Title: Glycine max Dehydrin (GLYMA_09G185500) [K7LEQ5]

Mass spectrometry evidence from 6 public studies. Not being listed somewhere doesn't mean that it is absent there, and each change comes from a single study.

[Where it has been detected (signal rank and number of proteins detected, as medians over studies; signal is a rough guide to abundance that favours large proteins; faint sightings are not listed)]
* tempeh (microbial community with Glycine max) [#13 of 1100 (1 study)]
* alternative protein food [#32 of 4300 (1 study)]
* tofu [#31 of 1300 (1 study)]
* soy milk [#12 of 160 (1 study)]
* seed [#22 of 98 (1 study)]
* miso (microbial community with Glycine max) [#380 of 1200 (1 study)]
* radicle [#770 of 3100 (1 study)]

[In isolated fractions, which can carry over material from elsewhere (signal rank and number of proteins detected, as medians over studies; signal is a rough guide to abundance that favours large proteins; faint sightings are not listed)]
* seed, protein isolate [#33 of 220 (1 study)]

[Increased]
* 50 mM CaCl2 vs water, in radicles of germinating soybean seeds: 10× (n=3)